**Rattus norvegicus Kpna6, Importin subunit alpha [A0A0G2JZS1]**

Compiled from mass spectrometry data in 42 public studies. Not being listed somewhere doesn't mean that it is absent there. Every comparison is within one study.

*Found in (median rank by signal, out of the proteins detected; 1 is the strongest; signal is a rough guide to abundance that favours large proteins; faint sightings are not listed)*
PC12 cells; #850 of 3900 (1 study)
INS-1E cells; #1600 of 10000 (1 study)
astrocytes; #980 of 3700 (1 study)
cultured neuronal cells; #1400 of 6300 (1 study)
spinal cord; #1700 of 6700 (2 studies, 1200 to 2100)
NR8383 cells; #1700 of 6000 (1 study)
cortical neurons; #1500 of 4700 (1 study)
ovary; #1100 of 2400 (1 study)
bone marrow mesenchymal stromal cells; #2000 of 7300 (1 study)
neurointermediate lobe of pituitary; #2000 of 7400 (2 studies, 1900 to 2100)
primitive heart tube; #2000 of 7100 (1 study)
brain; #1500 of 3900 (3 studies, 1000 to 5000)
heart primordium; #2100 of 7200 (1 study)
lung; #2100 of 7600 (2 studies, 2100 to 2200)
trigeminal ganglion; #1700 of 4800 (1 study)
skeletal muscle; #1500 of 3400 (1 study)
RCS cells; #1500 of 3400 (1 study)
medial prefrontal cortex; #1900 of 4500 (1 study)
cardiac fibroblasts; #1500 of 2800 (1 study)
R28 cells; #1900 of 4200 (1 study)
heart; #2400 of 6400 (3 studies, 2100 to 3000)
testis; #2000 of 4400 (2 studies, 1900 to 2100)
INS-1 cells; #2200 of 5000 (1 study)
submandibular gland; #2100 of 4700 (1 study)
kidney; #2600 of 6500 (2 studies, 2200 to 3000)
hippocampus; #2500 of 5600 (5 studies, 1700 to 4000)
thymus; #2100 of 3800 (1 study)
liver; #2100 of 3600 (4 studies, 1600 to 4100)
frontal cortex; #2900 of 6700 (1 study)
cardiomyocytes; #2500 of 4000 (3 studies, 1500 to 2600)
nucleus accumbens; #3100 of 5900 (2 studies, 1800 to 4300)
left atrium; #3700 of 5600 (1 study)
right atrium; #3800 of 5700 (1 study)

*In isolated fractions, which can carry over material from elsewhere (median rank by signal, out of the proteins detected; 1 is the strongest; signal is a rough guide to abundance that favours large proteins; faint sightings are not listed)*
INS-1E cells, nucleus; #420 of 9300 (1 study)
INS-1E cells, cytoplasm; #1300 of 6800 (1 study)

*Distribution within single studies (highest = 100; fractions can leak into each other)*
fractions of INS-1E cells: nucleus 100, cytoplasm 17, whole 12, membranes 4

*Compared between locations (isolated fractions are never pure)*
brain vs liver — Rattus norvegicus — 1.6× higher (n=3)
membrane fraction vs total lysate — Rattus norvegicus INS-1E cells — 3.3× lower (n=3)
nucleus vs total lysate — Rattus norvegicus INS-1E cells — 7.1× higher (n=3)
leg muscle vs kidney — Rattus norvegicus — 1.6× higher (n=4)